Canis lupus TM9SF4 (Transmembrane 9 superfamily member)

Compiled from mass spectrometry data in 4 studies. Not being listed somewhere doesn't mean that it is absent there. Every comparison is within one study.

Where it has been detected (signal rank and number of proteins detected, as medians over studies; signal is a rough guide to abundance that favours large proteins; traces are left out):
endothelial colony-forming cells | no. 1400 of 7200 (1 study)
mammary tumor | no. 1400 of 2000 (1 study)

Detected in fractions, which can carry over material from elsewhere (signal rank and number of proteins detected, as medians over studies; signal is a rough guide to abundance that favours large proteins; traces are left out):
distal colon, mucus | no. 1100 of 3600 (1 study)

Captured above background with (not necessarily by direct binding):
claudin 12 pull-down vs GFP alone [anti-GFP pull-downs from MDCK-C7 cells expressing tagged human claudins or GFP]: 3.1x (n=4)
claudin 15 pull-down vs GFP alone [anti-GFP pull-downs from MDCK-C7 cells expressing tagged human claudins or GFP]: 2.5x (n=4)
claudin 5 pull-down vs GFP alone [anti-GFP pull-downs from MDCK-C7 cells expressing tagged human claudins or GFP]: 3.6x (n=4)